ZMO1680 Extensin family protein, Zymomonas mobilis

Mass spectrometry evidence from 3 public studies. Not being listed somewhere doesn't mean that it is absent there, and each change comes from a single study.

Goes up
* aerobic vs anaerobic growth, rich medium, stationary phase [Zymomonas mobilis ZM4 cells grown in rich medium with glucose]: 2.1-fold (n=3)
* 100% hydrolysate vs minimal medium [Zymomonas mobilis ZM4 cultures grown anaerobically]: 2.1-fold (n=3)

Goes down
* cellobiose-adapted growth vs glucose growth [extracellular fraction (culture supernatant) of Zymomonas mobilis ZM4 expressing Caulobacter crescentus glycosyl hydrolase GH3]: 1.8-fold (n=3)